## MutT/nudix family protein (SAUSA300_1449), Staphylococcus aureus

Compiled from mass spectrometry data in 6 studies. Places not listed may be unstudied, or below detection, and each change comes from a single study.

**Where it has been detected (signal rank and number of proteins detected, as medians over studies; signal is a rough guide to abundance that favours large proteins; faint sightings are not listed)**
* cultured cells: no. 730 of 1400 (6 studies, 670 to 1000)

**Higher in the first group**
* cells of Staphylococcus aureus USA300 LAC grown in TSB | 16 h vs 3 h of growth | 2.1x (n=4)
* Staphylococcus aureus USA300 JE2 cultures in BHI broth | cefazolin (16 µg/mL) vs untreated | 1.8x (n=3)
* Staphylococcus aureus JE2 (MRSA) cultures grown on agar | growth in milk vs growth on bovine serum | 2x (n=5)